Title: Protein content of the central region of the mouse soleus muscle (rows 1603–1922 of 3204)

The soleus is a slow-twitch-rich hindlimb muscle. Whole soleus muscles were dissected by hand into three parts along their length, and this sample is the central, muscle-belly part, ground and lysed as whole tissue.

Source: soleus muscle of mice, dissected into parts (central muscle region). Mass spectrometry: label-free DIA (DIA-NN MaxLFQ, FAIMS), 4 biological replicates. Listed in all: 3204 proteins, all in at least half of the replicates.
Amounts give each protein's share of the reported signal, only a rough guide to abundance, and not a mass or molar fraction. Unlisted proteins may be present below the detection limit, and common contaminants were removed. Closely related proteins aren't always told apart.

  H/ACA ribonucleoprotein complex subunit 1 (Gar1) — 26 ppm
  Rho guanine nucleotide exchange factor 7 (Arhgef7) — 26 ppm
  Major urinary protein 1 (Mup1) — 26 ppm
  Methionine aminopeptidase 1 (Metap1) — 26 ppm
  Reticulocalbin-3 (Rcn3) — 26 ppm
  Inter-alpha-trypsin inhibitor heavy chain H5 (Itih5) — 26 ppm
  Adenylate kinase isoenzyme 5 (Ak5) — 26 ppm
  Hepatoma-derived growth factor-related protein 3 (Hdgfl3) — 26 ppm
  Ras GTPase-activating protein-binding protein 1 (G3bp1) — 26 ppm
  2',3'-cyclic-nucleotide 3'-phosphodiesterase (Cnp) — 26 ppm
  Synaptobrevin homolog YKT6 (Ykt6) — 26 ppm
  Deubiquitinase OTUD6B (Otud6b) — 26 ppm
  Heat shock protein 105 kDa (Hsph1) — 26 ppm
  Heterogeneous nuclear ribonucleoprotein U-like protein 1 (Hnrnpul1) — 26 ppm
  Splicing factor 3B subunit 1 (Sf3b1) — 26 ppm
  Myosin regulatory light chain 12B (Myl12b) — 26 ppm
  Ectonucleoside triphosphate diphosphohydrolase 1 (Entpd1) — 26 ppm
  Syncoilin (Sync) — 26 ppm
  Ubiquitin-conjugating enzyme E2 Z (Ube2z) — 26 ppm
  CUGBP Elav-like family member 1 (Celf1) — 26 ppm
  Guanine nucleotide-binding protein G(I)/G(S)/G(O) subunit gamma-12 (Gng12) — 26 ppm
  Mitochondrial import inner membrane translocase subunit Tim29 (Timm29) — 26 ppm
  Glutamyl-tRNA(Gln) amidotransferase subunit A, mitochondrial (Qrsl1) — 26 ppm
  26S proteasome non-ATPase regulatory subunit 5 (Psmd5) — 26 ppm
  F-actin-capping protein subunit alpha-1 (Capza1) — 26 ppm
  SUMO-conjugating enzyme UBC9 (Ube2i) — 26 ppm
  Choline transporter-like protein 2 (Slc44a2) — 25 ppm
  Ras-related protein Rab-1B (Rab1b) — 25 ppm
  ATP-dependent RNA helicase DDX3X (Ddx3x) — 25 ppm
  Chloride intracellular channel protein 5 (Clic5) — 25 ppm
  Alpha-ketoglutarate-dependent dioxygenase alkB homolog 3 (Alkbh3) — 25 ppm
  Mitogen-activated protein kinase 12 (Mapk12) — 25 ppm
  Protein S100-A1 (S100a1) — 25 ppm
  DENN domain-containing protein 4C (Dennd4c) — 25 ppm
  Eukaryotic translation initiation factor 3 subunit B (Eif3b) — 25 ppm
  Dystrobrevin alpha (Dtna) — 25 ppm
  Prolyl-tRNA synthetase associated domain-containing protein 1 (Prorsd1) — 25 ppm
  Syntaxin-17 (Stx17) — 25 ppm
  5'-AMP-activated protein kinase catalytic subunit alpha-1 (Prkaa1) — 25 ppm
  Nestin (Nes) — 25 ppm
  Gamma-sarcoglycan (Sgcg) — 25 ppm
  Golgi to ER traffic protein 4 homolog (Get4) — 25 ppm
  Actin-related protein 2/3 complex subunit 1A (Arpc1a) — 25 ppm
  Ubiquitin-conjugating enzyme E2 H (Ube2h) — 25 ppm
  Protein LSM12 (Lsm12) — 25 ppm
  Mitochondrial import inner membrane translocase subunit Tim13 (Timm13) — 25 ppm
  Polyadenylate-binding protein-interacting protein 1 (Paip1) — 25 ppm
  Developmentally-regulated GTP-binding protein 2 (Drg2) — 25 ppm
  Large ribosomal subunit protein mL53 (Mrpl53) — 25 ppm
  Actin nucleation-promoting factor WASL (Wasl) — 25 ppm
  NLR family member X1 (Nlrx1) — 25 ppm
  Casein kinase II subunit alpha (Csnk2a1) — 25 ppm
  Fibrinogen beta chain (Fgb) — 25 ppm
  Tudor domain-containing protein 3 (Tdrd3) — 25 ppm
  Catenin delta-1 (Ctnnd1) — 25 ppm
  Flavin-containing monooxygenase 1 (Fmo1) — 25 ppm
  Peptidyl-prolyl cis-trans isomerase-like 1 (Ppil1) — 25 ppm
  Protein phosphatase 1 regulatory subunit 1A (Ppp1r1a) — 25 ppm
  Small ribosomal subunit protein mS27 (Mrps27) — 25 ppm
  COP9 signalosome complex subunit 7b (Cops7b) — 25 ppm
  DNA fragmentation factor subunit alpha (Dffa) — 25 ppm
  E3 SUMO-protein ligase RanBP2 (Ranbp2) — 24 ppm
  Disco-interacting protein 2 homolog B (Dip2b) — 24 ppm
  Glutaminase kidney isoform, mitochondrial (Gls) — 24 ppm
  Integrin alpha-6 (Itga6) — 24 ppm
  Serine hydrolase RBBP9 (Rbbp9) — 24 ppm
  Copper homeostasis protein cutC homolog (Cutc) — 24 ppm
  Putative adenosylhomocysteinase 3 (Ahcyl2) — 24 ppm
  Switch-associated protein 70 (Swap70) — 24 ppm
  Serine/threonine-protein phosphatase CPPED1 (Cpped1) — 24 ppm
  Collagen alpha-6(VI) chain (Col6a6) — 24 ppm
  Cullin-2 (Cul2) — 24 ppm
  Nicotinamide/nicotinic acid mononucleotide adenylyltransferase 3 (Nmnat3) — 24 ppm
  Extended synaptotagmin-2 (Esyt2) — 24 ppm
  Extended synaptotagmin-1 (Esyt1) — 24 ppm
  4'-phosphopantetheine phosphatase (Pank4) — 24 ppm
  Eukaryotic translation initiation factor 3 subunit H (Eif3h) — 24 ppm
  Platelet endothelial cell adhesion molecule (Pecam1) — 24 ppm
  DnaJ homolog subfamily C member 7 (Dnajc7) — 24 ppm
  Large ribosomal subunit protein mL40 (Mrpl40) — 24 ppm
  N(G),N(G)-dimethylarginine dimethylaminohydrolase 1 (Ddah1) — 24 ppm
  Cingulin (Cgn) — 24 ppm
  mRNA export factor (Rae1) — 24 ppm
  Cytoglobin (Cygb) — 24 ppm, seen in 3 of 4
  von Willebrand factor A domain-containing protein 5A (Vwa5a) — 24 ppm
  Neurofilament heavy polypeptide (Nefh) — 24 ppm
  Dual specificity mitogen-activated protein kinase kinase 4 (Map2k4) — 24 ppm
  Protein transport protein Sec31A (Sec31a) — 24 ppm
  Sodium channel regulatory subunit beta-4 (Scn4b) — 24 ppm
  26S proteasome non-ATPase regulatory subunit 8 (Psmd8) — 24 ppm
  Flotillin-2 (Flot2) — 24 ppm
  Large ribosomal subunit protein mL64 (Gadd45gip1) — 24 ppm
  Pre-rRNA-processing protein TSR2 homolog (Tsr2) — 24 ppm
  ATP-citrate synthase (Acly) — 24 ppm
  Small ribosomal subunit protein eS28 (Rps28) — 24 ppm
  Host cell factor 1 (Hcfc1) — 24 ppm
  Collagen alpha-1(XVIII) chain (Col18a1) — 24 ppm
  Ectonucleotide pyrophosphatase/phosphodiesterase family member 1 (Enpp1) — 24 ppm, seen in 3 of 4
  Tetratricopeptide repeat protein 1 (Ttc1) — 24 ppm
  Small integral membrane protein 12 (Smim12) — 24 ppm
  Integrin alpha-7 (Itga7) — 23 ppm
  FAS-associated death domain protein (Fadd) — 23 ppm
  Pyridoxal kinase (Pdxk) — 23 ppm
  Filamin-A-interacting protein 1 (Filip1) — 23 ppm
  Signal recognition particle 9 kDa protein (Srp9) — 23 ppm, seen in 3 of 4
  Ras-related protein R-Ras (Rras) — 23 ppm
  Ubiquitin carboxyl-terminal hydrolase 4 (Usp4) — 23 ppm
  Adapter molecule crk (Crk) — 23 ppm
  Thioredoxin reductase-like selenoprotein T (Selenot) — 23 ppm
  ADP-ribosylation factor-binding protein GGA1 (Gga1) — 23 ppm
  Thioredoxin-related transmembrane protein 4 (Tmx4) — 23 ppm
  Protein DEK (Dek) — 23 ppm
  Calcium uptake protein 1, mitochondrial (Micu1) — 23 ppm
  Large ribosomal subunit protein mL43 (Mrpl43) — 23 ppm
  Mammalian ependymin-related protein 1 (Epdr1) — 23 ppm
  Nucleoprotein TPR (Tpr) — 23 ppm
  Cullin-4A (Cul4a) — 23 ppm
  Ras-related protein Rab-14 (Rab14) — 23 ppm
  Proteasome subunit beta type-4 (Psmb4) — 23 ppm
  Fibronectin (Fn1) — 23 ppm
  Protein GPR108 (Gpr108) — 23 ppm, seen in 3 of 4
  Transcription elongation factor A protein 1 (Tcea1) — 23 ppm
  Nuclear migration protein nudC (Nudc) — 23 ppm
  Aspartyl/asparaginyl beta-hydroxylase (Asph) — 23 ppm
  [F-actin]-monooxygenase MICAL1 (Mical1) — 23 ppm, seen in 3 of 4
  Sideroflexin-3 (Sfxn3) — 23 ppm, seen in 3 of 4
  STE20-like serine/threonine-protein kinase (Slk) — 23 ppm
  CD151 antigen (Cd151) — 23 ppm
  Tight junction protein 1 (Tjp1) — 23 ppm
  Protein arginine methyltransferase NDUFAF7, mitochondrial (Ndufaf7) — 23 ppm
  Cytoplasmic dynein 1 intermediate chain 2 (Dync1i2) — 23 ppm
  Mitochondrial fission 1 protein (Fis1) — 23 ppm, seen in 3 of 4
  Cytoskeleton-associated protein 4 (Ckap4) — 23 ppm
  NEDD8-conjugating enzyme Ubc12 (Ube2m) — 23 ppm
  Thioredoxin reductase 2, mitochondrial (Txnrd2) — 23 ppm
  Ras GTPase-activating-like protein IQGAP1 (Iqgap1) — 23 ppm
  Cyclic AMP-dependent transcription factor ATF-1 (Atf1/Creb1) — 23 ppm
  Epimerase family protein SDR39U1 (Sdr39u1) — 23 ppm
  Heme-binding protein 1 (Hebp1) — 23 ppm
  Ubiquitin carboxyl-terminal hydrolase 13 (Usp13) — 23 ppm
  Small ribosomal subunit protein uS7m (Mrps7) — 23 ppm, seen in 3 of 4
  SH2/SH3 adapter protein Nck1 (Nck1) — 23 ppm
  Starch-binding domain-containing protein 1 (Stbd1) — 23 ppm
  U1 small nuclear ribonucleoprotein C (Snrpc) — 23 ppm
  EF-hand domain-containing protein D2 (Efhd2) — 22 ppm
  Large ribosomal subunit protein bL19m (Mrpl19) — 22 ppm
  Ribonuclease inhibitor (Rnh1) — 22 ppm
  Large ribosomal subunit protein mL54 (Mrpl54) — 22 ppm
  Probable leucine--tRNA ligase, mitochondrial (Lars2) — 22 ppm
  Transport and Golgi organization protein 1 homolog (Mia3) — 22 ppm
  Calcyclin-binding protein (Cacybp) — 22 ppm
  Serine/arginine-rich splicing factor 1 (Srsf1) — 22 ppm
  Carnosine N-methyltransferase (Carnmt1) — 22 ppm
  Ubiquitin thioesterase OTUB1 (Otub1) — 22 ppm
  Collagen, type XXII, alpha 1 (Col22a1) — 22 ppm
  Nucleolar protein 56 (Nop56) — 22 ppm
  Protein VAC14 homolog (Vac14) — 22 ppm
  BOS complex subunit NOMO1 (Nomo1) — 22 ppm
  Electron transfer flavoprotein regulatory factor 1 (Etfrf1) — 22 ppm
  Integrin alpha-V (Itgav) — 22 ppm
  Calcium/calmodulin-dependent protein kinase type II subunit alpha (Camk2a) — 22 ppm
  Transcription elongation regulator 1 (Tcerg1) — 22 ppm
  Optineurin (Optn) — 22 ppm
  Saccharopine dehydrogenase-like oxidoreductase (Sccpdh) — 22 ppm
  Alpha-protein kinase 3 (Alpk3) — 22 ppm
  DnaJ homolog subfamily C member 3 (Dnajc3) — 22 ppm
  Synapse-associated protein 1 (Syap1) — 22 ppm
  Protein phosphatase inhibitor 2 (Ppp1r2) — 22 ppm
  Tubulin polymerization-promoting protein (Tppp) — 22 ppm
  Mitochondrial import inner membrane translocase subunit Tim10 (Timm10) — 22 ppm
  UDP-N-acetylglucosamine--peptide N-acetylglucosaminyltransferase 110 kDa subunit (Ogt) — 22 ppm
  Interferon-induced 35 kDa protein homolog (Ifi35) — 22 ppm
  ADP-ribosylation factor GTPase-activating protein 1 (Arfgap1) — 22 ppm
  Serine hydrolase BPHL (Bphl) — 22 ppm
  Acylglycerol kinase, mitochondrial (Agk) — 22 ppm
  Neurolysin, mitochondrial (Nln) — 22 ppm
  Ataxin-2 (Atxn2) — 22 ppm
  Long-chain-fatty-acid--CoA ligase 6 (Acsl6) — 22 ppm
  Kinesin light chain 1 (Klc1) — 22 ppm
  AP-2 complex subunit alpha-1 (Ap2a1) — 22 ppm
  CDK5 regulatory subunit-associated protein 3 (Cdk5rap3) — 22 ppm
  Peptidyl-prolyl cis-trans isomerase NIMA-interacting 4 (Pin4) — 22 ppm
  Septin-9 (Septin9) — 21 ppm
  Carboxypeptidase N subunit 2 (Cpn2) — 21 ppm, seen in 3 of 4
  Disabled homolog 2 (Dab2) — 21 ppm
  Iron-sulfur clusters transporter ABCB7, mitochondrial (Abcb7) — 21 ppm
  ADP-ribosylhydrolase ARH3 (Adprs) — 21 ppm
  Epidermal growth factor receptor substrate 15 (Eps15) — 21 ppm
  E3 ubiquitin-protein ligase RNF123 (Rnf123) — 21 ppm
  Scaffold attachment factor B1 (Safb) — 21 ppm
  Clustered mitochondria protein homolog (Cluh) — 21 ppm
  Coiled-coil domain-containing protein 124 (Ccdc124) — 21 ppm
  Inositol monophosphatase 2 (Impa2) — 21 ppm
  Thyroid hormone receptor-associated protein 3 (Thrap3) — 21 ppm
  Ankyrin-1 (Ank1) — 21 ppm
  Coatomer subunit gamma-1 (Copg1) — 21 ppm
  m7GpppX diphosphatase (Dcps) — 21 ppm, seen in 2 of 4
  Nardilysin (Nrdc) — 21 ppm
  Paxillin (Pxn) — 21 ppm
  High mobility group nucleosome-binding domain-containing protein 5 (Hmgn5) — 21 ppm
  N-alpha-acetyltransferase 10 (Naa10) — 21 ppm
  Nuclear pore complex protein Nup54 (Nup54) — 21 ppm, seen in 3 of 4
  Splicing factor 1 (Sf1) — 21 ppm
  Clathrin interactor 1 (Clint1) — 21 ppm
  AP-3 complex subunit sigma-1 (Ap3s1) — 21 ppm
  Alpha-adducin (Add1) — 21 ppm
  TBC1 domain family member 1 (Tbc1d1) — 21 ppm
  Ras-related protein Rab-24 (Rab24) — 21 ppm
  Mitochondrial-processing peptidase subunit beta (Pmpcb) — 21 ppm
  Gamma-glutamylcyclotransferase (Ggct) — 21 ppm, seen in 2 of 4
  Armadillo repeat-containing protein 1 (Armc1) — 21 ppm
  Serine/threonine-protein kinase WNK1 (Wnk1) — 21 ppm
  Reticulocalbin-1 (Rcn1) — 21 ppm
  Ankyrin repeat and SOCS box protein 2 (Asb2) — 21 ppm
  Iron-sulfur cluster assembly 1 homolog, mitochondrial (Isca1) — 21 ppm
  Ribose-phosphate pyrophosphokinase 1 (Prps1) — 21 ppm
  Caskin-2 (Caskin2) — 21 ppm
  Cytoskeleton-associated protein 5 (Ckap5) — 21 ppm
  Striatin-interacting protein 1 (Strip1) — 21 ppm
  Histone-lysine N-methyltransferase SETD7 (Setd7) — 21 ppm, seen in 3 of 4
  B-cell receptor-associated protein 31 (Bcap31) — 21 ppm
  Carbonic anhydrase 14 (Ca14) — 21 ppm
  Ataxin-2-like protein (Atxn2l) — 21 ppm
  NADPH--cytochrome P450 reductase (Por) — 21 ppm
  ATP synthase mitochondrial F1 complex assembly factor 1 (Atpaf1) — 21 ppm
  U6 snRNA-associated Sm-like protein LSm6 (Lsm6) — 20 ppm
  ATP-binding cassette sub-family F member 1 (Abcf1) — 20 ppm
  Mitogen-activated protein kinase 9 (Mapk9) — 20 ppm
  Valine--tRNA ligase (Vars1) — 20 ppm
  Mesencephalic astrocyte-derived neurotrophic factor (Manf) — 20 ppm
  Lysosome membrane protein 2 (Scarb2) — 20 ppm
  Sialidase-2 (Neu2) — 20 ppm
  GTPase IMAP family member 4 (Gimap4) — 20 ppm
  Guanine deaminase (Gda) — 20 ppm
  DCN1-like protein 2 (Dcun1d2) — 20 ppm
  Lysophosphatidylserine lipase ABHD12 (Abhd12) — 20 ppm, seen in 3 of 4
  Ubiquitin-associated protein 2-like (Ubap2l) — 20 ppm
  Cysteine and histidine-rich domain-containing protein 1 (Chordc1) — 20 ppm
  Cysteine and glycine-rich protein 2 (Csrp2) — 20 ppm
  Flotillin-1 (Flot1) — 20 ppm
  Large proline-rich protein BAG6 (Bag6) — 20 ppm
  Complement C4-B (C4b) — 20 ppm
  Phosphoacetylglucosamine mutase (Pgm3) — 20 ppm
  Coronin-1B (Coro1b) — 20 ppm
  Mitochondrial inner membrane m-AAA protease component paraplegin (Spg7) — 20 ppm
  Reticulon-3 (Rtn3) — 20 ppm
  Nucleobindin-1 (Nucb1) — 20 ppm
  Transcriptional coactivator YAP1 (Yap1) — 20 ppm
  BAG family molecular chaperone regulator 1 (Bag1) — 20 ppm
  Protein phosphatase 1 regulatory subunit 12C (Ppp1r12c) — 20 ppm
  Ras-related protein Rab-21 (Rab21) — 20 ppm
  Multimerin-2 (Mmrn2) — 20 ppm
  IST1 homolog (Ist1) — 20 ppm
  Small ribosomal subunit protein bS6m (Mrps6) — 20 ppm
  WD repeat-containing protein 26 (Wdr26) — 20 ppm
  Calmodulin-regulated spectrin-associated protein 1 (Camsap1) — 20 ppm
  Methionine aminopeptidase 2 (Metap2) — 20 ppm
  LIM domain-containing protein 1 (Limd1) — 20 ppm, seen in 3 of 4
  Fructose-bisphosphate aldolase B (Aldob) — 19 ppm
  Fatty acid synthase (Fasn) — 19 ppm
  Protein tyrosine phosphatase type IVA 2 (Ptp4a2) — 19 ppm, seen in 3 of 4
  RNA-binding protein Raly (Raly) — 19 ppm
  Plasma membrane calcium-transporting ATPase 1 (Atp2b1) — 19 ppm
  Protein enabled homolog (Enah) — 19 ppm
  Charged multivesicular body protein 2b (Chmp2b) — 19 ppm
  Methyltransferase-like 26 (Mettl26) — 19 ppm
  Cytosolic purine 5'-nucleotidase (Nt5c2) — 19 ppm
  Complement factor B (Cfb) — 19 ppm
  THO complex subunit 3 (Thoc3) — 19 ppm, seen in 3 of 4
  Prenylcysteine oxidase 1 (Pcyox1) — 19 ppm
  Selenide, water dikinase 2 (Sephs2) — 19 ppm
  Protein argonaute-2 (Ago2) — 19 ppm
  Protein LZIC (Lzic) — 19 ppm, seen in 2 of 4
  Vacuolar protein sorting-associated protein 37C (Vps37c) — 19 ppm
  Cartilage oligomeric matrix protein (Comp) — 19 ppm
  Calcineurin B homologous protein 1 (Chp1) — 19 ppm
  ARF GTPase-activating protein GIT2 (Git2) — 19 ppm
  Brain acid soluble protein 1 (Basp1) — 19 ppm
  Protein mago nashi homolog (Magoh/Magohb) — 19 ppm
  Protein PRRC2C (Prrc2c) — 19 ppm
  Protein Hook homolog 3 (Hook3) — 19 ppm
  Cytosolic 10-formyltetrahydrofolate dehydrogenase (Aldh1l1) — 19 ppm
  NudC domain-containing protein 3 (Nudcd3) — 19 ppm, seen in 3 of 4
  Podocalyxin (Podxl) — 19 ppm, seen in 2 of 4
  Guanine nucleotide-binding protein G(i) subunit alpha-2 (Gnai2) — 19 ppm
  Elongation factor-like GTPase 1 (Efl1) — 19 ppm
  Corticosteroid-binding globulin (Serpina6) — 19 ppm
  E3 ubiquitin-protein ligase UBR3 (Ubr3) — 19 ppm
  Tenascin (Tnc) — 19 ppm, seen in 2 of 4
  Dehydrogenase/reductase SDR family member 7 (Dhrs7) — 19 ppm
  Tether containing UBX domain for GLUT4 (Aspscr1) — 19 ppm
  Nucleolysin TIAR (Tial1) — 19 ppm
  Acyl-CoA dehydrogenase family member 11 (Acad11) — 19 ppm, seen in 3 of 4
  Tubulin-specific chaperone E (Tbce) — 19 ppm, seen in 3 of 4
  Thrombospondin-1 (Thbs1) — 19 ppm
  26S proteasome non-ATPase regulatory subunit 7 (Psmd7) — 19 ppm
  Protein ZNRD2 (Znrd2) — 19 ppm
  Phosphatidylinositol 3-kinase regulatory subunit alpha (Pik3r1) — 19 ppm
  Inositol 1,4,5-trisphosphate-gated calcium channel ITPR2 (Itpr2) — 19 ppm
  BRISC and BRCA1-A complex member 1 (Babam1) — 19 ppm
  FAST kinase domain-containing protein 4 (Tbrg4) — 19 ppm
  Nuclear pore complex protein Nup93 (Nup93) — 19 ppm
  Nuclear mitotic apparatus protein 1 (Numa1) — 19 ppm
  MAP7 domain-containing protein 1 (Map7d1) — 19 ppm
  Arsenite methyltransferase (As3mt) — 19 ppm
  Kinesin-like protein KIF1C (Kif1c) — 19 ppm
  Small ribosomal subunit protein mS23 (Mrps23) — 19 ppm
  N-lysine methyltransferase SMYD2 (Smyd2) — 19 ppm
  Mitochondrial-processing peptidase subunit alpha (Pmpca) — 18 ppm
  Mitogen-activated protein kinase 14 (Mapk14) — 18 ppm
  RNA-binding protein 8A (Rbm8a) — 18 ppm
  Optic atrophy 3 protein homolog (Opa3) — 18 ppm, seen in 2 of 4
  AP-2 complex subunit mu (Ap2m1) — 18 ppm
  Lys-63-specific deubiquitinase BRCC36-like (Brcc3dc) — 18 ppm, seen in 3 of 4
  Large ribosomal subunit protein mL66 (Mrps18a) — 18 ppm
  Microsomal glutathione S-transferase 1 (Mgst1) — 18 ppm, seen in 2 of 4
  Alpha-parvin (Parva) — 18 ppm, seen in 3 of 4
  Actin-histidine N-methyltransferase (Setd3) — 18 ppm
  Coagulation factor XIII A chain (F13a1) — 18 ppm
  Cation-independent mannose-6-phosphate receptor (Igf2r) — 18 ppm